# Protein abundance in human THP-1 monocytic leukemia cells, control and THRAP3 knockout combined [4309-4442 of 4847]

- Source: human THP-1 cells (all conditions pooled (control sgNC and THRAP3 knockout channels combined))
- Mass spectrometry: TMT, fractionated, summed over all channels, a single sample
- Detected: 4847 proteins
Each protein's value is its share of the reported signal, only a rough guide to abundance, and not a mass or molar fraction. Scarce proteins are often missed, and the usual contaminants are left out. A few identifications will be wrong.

{"rank": 4309, "id": "TAPT1", "protein_id": "Q6NXT6", "protein_name": "Transmembrane anterior posterior transformation protein 1 homolog", "share (ppm)": 3.8}
{"rank": 4310, "id": "IGFBP7", "protein_id": "Q16270", "protein_name": "Insulin-like growth factor-binding protein 7", "share (ppm)": 3.8}
{"rank": 4311, "id": "APIP", "protein_id": "Q96GX9", "protein_name": "Methylthioribulose-1-phosphate dehydratase", "share (ppm)": 3.8}
{"rank": 4312, "id": "BAG5", "protein_id": "A0A024R6M6", "protein_name": "BCL2-associated athanogene 5", "share (ppm)": 3.8}
{"rank": 4313, "id": "IGBP1", "protein_id": "P78318", "protein_name": "Immunoglobulin-binding protein 1", "share (ppm)": 3.8}
{"rank": 4314, "id": "ING3", "protein_id": "Q9NXR8", "protein_name": "Inhibitor of growth protein 3", "share (ppm)": 3.8}
{"rank": 4315, "id": "CEBPD", "protein_id": "Q504X4", "protein_name": "CEBPD protein", "share (ppm)": 3.8}
{"rank": 4316, "id": "SLC25A35", "protein_id": "Q3KQZ1", "protein_name": "Solute carrier family 25 member 35", "share (ppm)": 3.8}
{"rank": 4317, "id": "RUNX3", "protein_id": "Q13761", "protein_name": "Runt-related transcription factor 3", "share (ppm)": 3.8}
{"rank": 4318, "id": "HSDL1", "protein_id": "Q3SXM5", "protein_name": "Inactive hydroxysteroid dehydrogenase-like protein 1", "share (ppm)": 3.8}
{"rank": 4319, "id": "ASL", "protein_id": "A0A0S2Z3B0", "protein_name": "Argininosuccinate lyase isoform 3", "share (ppm)": 3.8}
{"rank": 4320, "id": "TUT1", "protein_id": "F5H0R1", "protein_name": "Speckle targeted PIP5K1A-regulated poly(A) polymerase", "share (ppm)": 3.8}
{"rank": 4321, "id": "KIAA0907", "protein_id": "A0A0S2Z5B9", "protein_name": "KH homology domain-containing protein 4", "share (ppm)": 3.8}
{"rank": 4322, "id": "P2RY2", "protein_id": "C6G7W2", "protein_name": "P2Y purinoceptor 2", "share (ppm)": 3.8}
{"rank": 4323, "id": "AIDA", "protein_id": "B7ZW30", "protein_name": "AIDA protein", "share (ppm)": 3.8}
{"rank": 4324, "id": "ARB2A", "protein_id": "Q8WUF8", "protein_name": "Cotranscriptional regulator ARB2A", "share (ppm)": 3.8}
{"rank": 4325, "id": "TMEM131L", "protein_id": "A2VDJ0", "protein_name": "Transmembrane protein 131-like", "share (ppm)": 3.8}
{"rank": 4326, "id": "UBE2R2", "protein_id": "Q712K3", "protein_name": "Ubiquitin-conjugating enzyme E2 R2", "share (ppm)": 3.7}
{"rank": 4327, "id": "B3KP83", "protein_id": "B3KP83", "protein_name": "cDNA FLJ31382 fis, clone NHNPC2000187, highly similar to Docking protein 1 (Downstream of tyrosine kinase 1)", "share (ppm)": 3.7}
{"rank": 4328, "id": "RMDN2", "protein_id": "Q96LZ7", "protein_name": "Regulator of microtubule dynamics protein 2", "share (ppm)": 3.7}
{"rank": 4329, "id": "A0A1W2PQ13", "protein_id": "A0A1W2PQ13", "protein_name": "Major facilitator superfamily domain containing 14A", "share (ppm)": 3.7}
{"rank": 4330, "id": "PI4KB", "protein_id": "A0A0B4J1S8", "protein_name": "Phosphatidylinositol 4-kinase beta", "share (ppm)": 3.7}
{"rank": 4331, "id": "SPATA20", "protein_id": "A0A0U1RRL8", "protein_name": "Spermatogenesis-associated protein 20", "share (ppm)": 3.7}
{"rank": 4332, "id": "AMFR", "protein_id": "Q9UKV5", "protein_name": "E3 ubiquitin-protein ligase AMFR", "share (ppm)": 3.7}
{"rank": 4333, "id": "DGCR8", "protein_id": "A0A994J4Y2", "protein_name": "DGCR8 microprocessor complex subunit", "share (ppm)": 3.7}
{"rank": 4334, "id": "PMS2", "protein_id": "A0A8V8TP89", "protein_name": "PMS1 homolog 2, mismatch repair system component", "share (ppm)": 3.7}
{"rank": 4335, "id": "PIN1", "protein_id": "Q13526", "protein_name": "Peptidyl-prolyl cis-trans isomerase NIMA-interacting 1", "share (ppm)": 3.7}
{"rank": 4336, "id": "SNAP29", "protein_id": "O95721", "protein_name": "Synaptosomal-associated protein 29", "share (ppm)": 3.7}
{"rank": 4337, "id": "RALBP1", "protein_id": "A0A2X0U2N0", "protein_name": "RALBP1", "share (ppm)": 3.7}
{"rank": 4338, "id": "OTUD4", "protein_id": "Q01804", "protein_name": "OTU domain-containing protein 4", "share (ppm)": 3.7}
{"rank": 4339, "id": "TYSND1", "protein_id": "Q2T9J0", "protein_name": "Peroxisomal leader peptide-processing protease", "share (ppm)": 3.7}
{"rank": 4340, "id": "RAB12", "protein_id": "A0A3B3ITT1", "protein_name": "RAB12, member RAS oncogene family", "share (ppm)": 3.7}
{"rank": 4341, "id": "PFKFB3", "protein_id": "A0A1W2PR17", "protein_name": "6-phosphofructo-2-kinase/fructose-2,6-biphosphatase 3", "share (ppm)": 3.6}
{"rank": 4342, "id": "POLG", "protein_id": "A0A1B0GTU7", "protein_name": "DNA polymerase subunit gamma-1", "share (ppm)": 3.6}
{"rank": 4343, "id": "YA61", "protein_id": "Q9NZ23", "protein_name": "Drug-sensitive protein 1", "share (ppm)": 3.6}
{"rank": 4344, "id": "MKRN2", "protein_id": "Q9H000", "protein_name": "E3 ubiquitin-protein ligase makorin-2", "share (ppm)": 3.6}
{"rank": 4345, "id": "GNG5", "protein_id": "P63218", "protein_name": "Guanine nucleotide-binding protein G(I)/G(S)/G(O) subunit gamma-5", "share (ppm)": 3.6}
{"rank": 4346, "id": "KAT2A", "protein_id": "Q92830", "protein_name": "Histone acetyltransferase KAT2A", "share (ppm)": 3.6}
{"rank": 4347, "id": "A8KA01", "protein_id": "A8KA01", "protein_name": "Palmitoyltransferase", "share (ppm)": 3.6}
{"rank": 4348, "id": "NIF3L1", "protein_id": "A0A024R3V7", "protein_name": "NIF3-like protein 1", "share (ppm)": 3.6}
{"rank": 4349, "id": "NFATC1", "protein_id": "O95644", "protein_name": "Nuclear factor of activated T-cells, cytoplasmic 1", "share (ppm)": 3.6}
{"rank": 4350, "id": "GATC", "protein_id": "O43716", "protein_name": "Glutamyl-tRNA(Gln) amidotransferase subunit C, mitochondrial", "share (ppm)": 3.6}
{"rank": 4351, "id": "ABCC1", "protein_id": "A0A7I2V2E0", "protein_name": "ABC-type glutathione-S-conjugate transporter", "share (ppm)": 3.6}
{"rank": 4352, "id": "BTD", "protein_id": "P43251", "protein_name": "Biotinidase", "share (ppm)": 3.6}
{"rank": 4353, "id": "LCP2", "protein_id": "E7ESF6", "protein_name": "Lymphocyte cytosolic protein 2", "share (ppm)": 3.6}
{"rank": 4354, "id": "ZBTB40", "protein_id": "Q1RMZ5", "protein_name": "ZBTB40 protein", "share (ppm)": 3.6}
{"rank": 4355, "id": "A0A2R8YDQ0", "protein_id": "A0A2R8YDQ0", "protein_name": "Vacuolar protein sorting-associated protein 33B", "share (ppm)": 3.5}
{"rank": 4356, "id": "MFSD14B", "protein_id": "Q5SR56", "protein_name": "Hippocampus abundant transcript-like protein 1", "share (ppm)": 3.5}
{"rank": 4357, "id": "RHBDF2", "protein_id": "Q6PJF5", "protein_name": "Inactive rhomboid protein 2", "share (ppm)": 3.5}
{"rank": 4358, "id": "IDUA", "protein_id": "A0A286RYY1", "protein_name": "Alpha-L-iduronidase", "share (ppm)": 3.5}
{"rank": 4359, "id": "EPC1", "protein_id": "A0A590UJN0", "protein_name": "Enhancer of polycomb homolog", "share (ppm)": 3.5}
{"rank": 4360, "id": "COQ7", "protein_id": "H3BTN8", "protein_name": "Coenzyme Q7, hydroxylase", "share (ppm)": 3.5}
{"rank": 4361, "id": "FBXO9", "protein_id": "Q9UK97", "protein_name": "F-box only protein 9", "share (ppm)": 3.5}
{"rank": 4362, "id": "ACTR1B", "protein_id": "P42025", "protein_name": "Beta-centractin", "share (ppm)": 3.5}
{"rank": 4363, "id": "OCRL", "protein_id": "A0A2R8YCN4", "protein_name": "phosphoinositide 5-phosphatase", "share (ppm)": 3.5}
{"rank": 4364, "id": "FAR2", "protein_id": "H0YHP1", "protein_name": "Fatty acyl-CoA reductase", "share (ppm)": 3.5}
{"rank": 4365, "id": "B3KX99", "protein_id": "B3KX99", "protein_name": "cDNA FLJ45019 fis, clone BRAWH3015825", "share (ppm)": 3.5}
{"rank": 4366, "id": "ZNF618", "protein_id": "Q5T7W0", "protein_name": "Zinc finger protein 618", "share (ppm)": 3.5}
{"rank": 4367, "id": "ASPSCR1", "protein_id": "Q9BZE9", "protein_name": "Tether containing UBX domain for GLUT4", "share (ppm)": 3.5}
{"rank": 4368, "id": "A8K5B6", "protein_id": "A8K5B6", "protein_name": "Helicase-like transcription factor", "share (ppm)": 3.5}
{"rank": 4369, "id": "TIMM10", "protein_id": "P62072", "protein_name": "Mitochondrial import inner membrane translocase subunit Tim10", "share (ppm)": 3.5}
{"rank": 4370, "id": "STRN3", "protein_id": "A0AV58", "protein_name": "Striatin, calmodulin binding protein 3", "share (ppm)": 3.5}
{"rank": 4371, "id": "NIPA1", "protein_id": "Q7RTP0", "protein_name": "Magnesium transporter NIPA1", "share (ppm)": 3.5}
{"rank": 4372, "id": "ACYP2", "protein_id": "U3KPX1", "protein_name": "Acylphosphatase", "share (ppm)": 3.5}
{"rank": 4373, "id": "UBE2T", "protein_id": "A0A8V8TNE2", "protein_name": "Ubiquitin conjugating enzyme E2 T", "share (ppm)": 3.5}
{"rank": 4374, "id": "DOCK5", "protein_id": "Q9H7D0", "protein_name": "Dedicator of cytokinesis protein 5", "share (ppm)": 3.5}
{"rank": 4375, "id": "ITGAV", "protein_id": "A0A8V8TKI2", "protein_name": "Integrin subunit alpha V", "share (ppm)": 3.5}
{"rank": 4376, "id": "B2RDH1", "protein_id": "B2RDH1", "protein_name": "cDNA, FLJ96605, highly similar to Homo sapiens retinol dehydrogenase 13 (all-trans and 9-cis) (RDH13), mRNA", "share (ppm)": 3.4}
{"rank": 4377, "id": "B4DZ36", "protein_id": "B4DZ36", "protein_name": "cDNA FLJ58441, highly similar to Attractin", "share (ppm)": 3.4}
{"rank": 4378, "id": "HRB", "protein_id": "A0A024R458", "protein_name": "HIV-1 Rev binding protein, isoform CRA_a", "share (ppm)": 3.4}
{"rank": 4379, "id": "NAT11", "protein_id": "A0A024R5C6", "protein_name": "N-alpha-acetyltransferase 40", "share (ppm)": 3.4}
{"rank": 4380, "id": "TSEN2", "protein_id": "A0A7P0T8S9", "protein_name": "tRNA-splicing endonuclease subunit Sen2", "share (ppm)": 3.4}
{"rank": 4381, "id": "ZBTB24", "protein_id": "O43167", "protein_name": "Zinc finger and BTB domain-containing protein 24", "share (ppm)": 3.4}
{"rank": 4382, "id": "B3KT25", "protein_id": "B3KT25", "protein_name": "cDNA FLJ37504 fis, clone BRAWH2017103, highly similar to ATPase WRNIP1", "share (ppm)": 3.4}
{"rank": 4383, "id": "B4DHW9", "protein_id": "B4DHW9", "protein_name": "4'-phosphopantetheine phosphatase", "share (ppm)": 3.4}
{"rank": 4384, "id": "A8K910", "protein_id": "A8K910", "protein_name": "Tyrosine-protein kinase", "share (ppm)": 3.4}
{"rank": 4385, "id": "TFDP1", "protein_id": "F5H452", "protein_name": "Transcription factor Dp-1", "share (ppm)": 3.4}
{"rank": 4386, "id": "LIN7A", "protein_id": "H0YI92", "protein_name": "Lin-7 homolog A, crumbs cell polarity complex component", "share (ppm)": 3.4}
{"rank": 4387, "id": "OPA3", "protein_id": "Q9H6K4", "protein_name": "Optic atrophy 3 protein", "share (ppm)": 3.4}
{"rank": 4388, "id": "MPPE1", "protein_id": "Q53F39", "protein_name": "Metallophosphoesterase 1", "share (ppm)": 3.4}
{"rank": 4389, "id": "WWP2", "protein_id": "A0A024R711", "protein_name": "E3 ubiquitin-protein ligase", "share (ppm)": 3.4}
{"rank": 4390, "id": "A0A384MDZ8", "protein_id": "A0A384MDZ8", "protein_name": "aldehyde dehydrogenase (NAD(+))", "share (ppm)": 3.3}
{"rank": 4391, "id": "VIPAS39", "protein_id": "G3V4K3", "protein_name": "Spermatogenesis-defective protein 39 homolog", "share (ppm)": 3.3}
{"rank": 4392, "id": "B4E1V6", "protein_id": "B4E1V6", "protein_name": "cDNA FLJ54235, highly similar to Ceroid-lipofuscinosis neuronal protein 5", "share (ppm)": 3.3}
{"rank": 4393, "id": "CCS", "protein_id": "J3KNF4", "protein_name": "Superoxide dismutase copper chaperone", "share (ppm)": 3.3}
{"rank": 4394, "id": "NMNAT3", "protein_id": "Q96T66", "protein_name": "Nicotinamide/nicotinic acid mononucleotide adenylyltransferase 3", "share (ppm)": 3.3}
{"rank": 4395, "id": "SPC25", "protein_id": "Q9HBM1", "protein_name": "Kinetochore protein Spc25", "share (ppm)": 3.3}
{"rank": 4396, "id": "B4DMV0", "protein_id": "B4DMV0", "protein_name": "Brain-specific angiogenesis inhibitor 1-associated protein 2", "share (ppm)": 3.3}
{"rank": 4397, "id": "QSER1", "protein_id": "Q2KHR3", "protein_name": "Glutamine and serine-rich protein 1", "share (ppm)": 3.3}
{"rank": 4398, "id": "HMOX1", "protein_id": "P09601", "protein_name": "Heme oxygenase 1", "share (ppm)": 3.3}
{"rank": 4399, "id": "CCNA2", "protein_id": "P20248", "protein_name": "Cyclin-A2", "share (ppm)": 3.3}
{"rank": 4400, "id": "FBXO28", "protein_id": "Q9NVF7", "protein_name": "F-box only protein 28", "share (ppm)": 3.3}
{"rank": 4401, "id": "AGAP3", "protein_id": "Q96P47", "protein_name": "Arf-GAP with GTPase, ANK repeat and PH domain-containing protein 3", "share (ppm)": 3.3}
{"rank": 4402, "id": "AREL1", "protein_id": "A0A7P0T811", "protein_name": "Apoptosis resistant E3 ubiquitin protein ligase 1", "share (ppm)": 3.3}
{"rank": 4403, "id": "AKAP9", "protein_id": "A0A7P0T939", "protein_name": "A-kinase anchoring protein 9", "share (ppm)": 3.3}
{"rank": 4404, "id": "JADE2", "protein_id": "A0A0C4DFT8", "protein_name": "Jade family PHD finger 2", "share (ppm)": 3.3}
{"rank": 4405, "id": "AKT2", "protein_id": "P31751", "protein_name": "RAC-beta serine/threonine-protein kinase", "share (ppm)": 3.3}
{"rank": 4406, "id": "HEL-S-308", "protein_id": "V9HWC8", "protein_name": "Epididymis secretory protein Li 308", "share (ppm)": 3.3}
{"rank": 4407, "id": "B4DWB5", "protein_id": "B4DWB5", "protein_name": "cDNA FLJ53931, highly similar to Bifunctional 3'-phosphoadenosine5'-phosphosulfate synthetase 2", "share (ppm)": 3.3}
{"rank": 4408, "id": "TNFAIP2", "protein_id": "Q03169", "protein_name": "Tumor necrosis factor alpha-induced protein 2", "share (ppm)": 3.2}
{"rank": 4409, "id": "HIKESHI", "protein_id": "Q53FT3", "protein_name": "Protein Hikeshi", "share (ppm)": 3.2}
{"rank": 4410, "id": "PRR12", "protein_id": "Q9ULL5", "protein_name": "Proline-rich protein 12", "share (ppm)": 3.2}
{"rank": 4411, "id": "B4DP44", "protein_id": "B4DP44", "protein_name": "cDNA FLJ60751, highly similar to Protein arginine N-methyltransferase 3", "share (ppm)": 3.2}
{"rank": 4412, "id": "ARAF", "protein_id": "P10398", "protein_name": "Serine/threonine-protein kinase A-Raf", "share (ppm)": 3.2}
{"rank": 4413, "id": "ATP11C", "protein_id": "A0A067XG54", "protein_name": "Phospholipid-transporting ATPase", "share (ppm)": 3.2}
{"rank": 4414, "id": "TAOK2", "protein_id": "Q9UL54", "protein_name": "Serine/threonine-protein kinase TAO2", "share (ppm)": 3.2}
{"rank": 4415, "id": "PDDC1", "protein_id": "B7ZKW3", "protein_name": "PDDC1 protein", "share (ppm)": 3.2}
{"rank": 4416, "id": "TIMM29", "protein_id": "Q9BSF4", "protein_name": "Mitochondrial import inner membrane translocase subunit Tim29", "share (ppm)": 3.2}
{"rank": 4417, "id": "ANKS1A", "protein_id": "A0A3B3ISP1", "protein_name": "Ankyrin repeat and sterile alpha motif domain containing 1A", "share (ppm)": 3.2}
{"rank": 4418, "id": "MRPS14", "protein_id": "O60783", "protein_name": "Small ribosomal subunit protein uS14m", "share (ppm)": 3.2}
{"rank": 4419, "id": "TMEM115", "protein_id": "A0A024R2Y2", "protein_name": "Testicular tissue protein Li 201", "share (ppm)": 3.2}
{"rank": 4420, "id": "hCG_23373", "protein_id": "Q53YD8", "protein_name": "ADP-ribosylation factor-like protein 2", "share (ppm)": 3.2}
{"rank": 4421, "id": "PC", "protein_id": "P11498", "protein_name": "Pyruvate carboxylase, mitochondrial", "share (ppm)": 3.2}
{"rank": 4422, "id": "C1GALT1", "protein_id": "Q9NS00", "protein_name": "Glycoprotein-N-acetylgalactosamine 3-beta-galactosyltransferase 1", "share (ppm)": 3.2}
{"rank": 4423, "id": "ARHGAP35", "protein_id": "A0A2X0SFV3", "protein_name": "ARHGAP35", "share (ppm)": 3.1}
{"rank": 4424, "id": "OTX1", "protein_id": "D6W5E5", "protein_name": "Orthodenticle homolog 1 (Drosophila), isoform CRA_a", "share (ppm)": 3.1}
{"rank": 4425, "id": "LIN9", "protein_id": "Q5TKA1", "protein_name": "Protein lin-9 homolog", "share (ppm)": 3.1}
{"rank": 4426, "id": "LEDP/132", "protein_id": "G9BAV9", "protein_name": "Lens epithelium-derived protein", "share (ppm)": 3.1}
{"rank": 4427, "id": "YJU2", "protein_id": "Q9BW85", "protein_name": "Splicing factor YJU2", "share (ppm)": 3.1}
{"rank": 4428, "id": "HECTD1", "protein_id": "A0A8I5KU01", "protein_name": "E3 ubiquitin-protein ligase", "share (ppm)": 3.1}
{"rank": 4429, "id": "DIP2B", "protein_id": "Q9P265", "protein_name": "Disco-interacting protein 2 homolog B", "share (ppm)": 3.1}
{"rank": 4430, "id": "SMARCAD1", "protein_id": "Q9H4L7", "protein_name": "SWI/SNF-related matrix-associated actin-dependent regulator of chromatin subfamily A containing DEAD/H box 1", "share (ppm)": 3.1}
{"rank": 4431, "id": "POLR3F", "protein_id": "Q05DB8", "protein_name": "DNA-directed RNA polymerase III subunit RPC6", "share (ppm)": 3.1}
{"rank": 4432, "id": "ST3GAL1", "protein_id": "Q11201", "protein_name": "CMP-N-acetylneuraminate-beta-galactosamide-alpha-2,3-sialyltransferase 1", "share (ppm)": 3.1}
{"rank": 4433, "id": "CBLL1", "protein_id": "Q75N03", "protein_name": "E3 ubiquitin-protein ligase Hakai", "share (ppm)": 3.1}
{"rank": 4434, "id": "TMEM131", "protein_id": "Q92545", "protein_name": "Transmembrane protein 131", "share (ppm)": 3.1}
{"rank": 4435, "id": "NUDT9", "protein_id": "D6RAW2", "protein_name": "Nudix hydrolase 9", "share (ppm)": 3.1}
{"rank": 4436, "id": "TIFA", "protein_id": "Q96CG3", "protein_name": "TRAF-interacting protein with FHA domain-containing protein A", "share (ppm)": 3.1}
{"rank": 4437, "id": "NME7", "protein_id": "Q9Y5B8", "protein_name": "Nucleoside diphosphate kinase homolog 7", "share (ppm)": 3.1}
{"rank": 4438, "id": "DTNA", "protein_id": "A0A7P0T8Y5", "protein_name": "Dystrobrevin", "share (ppm)": 3.1}
{"rank": 4439, "id": "B4DWW6", "protein_id": "B4DWW6", "protein_name": "cDNA FLJ53934, highly similar to Homo sapiens RNA pseudouridylate synthase domain containing 2 (RPUSD2), mRNA", "share (ppm)": 3.1}
{"rank": 4440, "id": "C19orf2", "protein_id": "Q6NX55", "protein_name": "Chromosome 19 open reading frame 2", "share (ppm)": 3}
{"rank": 4441, "id": "ERO1B", "protein_id": "A0A8I5KWQ1", "protein_name": "Endoplasmic reticulum oxidoreductase 1 beta", "share (ppm)": 3}
{"rank": 4442, "id": "MED15", "protein_id": "Q96RN5", "protein_name": "Mediator of RNA polymerase II transcription subunit 15", "share (ppm)": 3}